# Ovis aries JEQ12_012564 Phosphoserine phosphatase

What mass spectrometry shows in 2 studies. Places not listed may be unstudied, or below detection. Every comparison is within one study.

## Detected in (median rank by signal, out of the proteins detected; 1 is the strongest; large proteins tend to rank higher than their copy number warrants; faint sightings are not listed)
* liver	#2300 of 4800 (1 study)

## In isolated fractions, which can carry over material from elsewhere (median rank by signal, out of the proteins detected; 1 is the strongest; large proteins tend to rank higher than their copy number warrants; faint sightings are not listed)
* amniotic epithelial cells, microvesicle-depleted culture medium	#570 of 2100 (1 study)
* amniotic epithelial cells, culture medium	#650 of 2400 (1 study)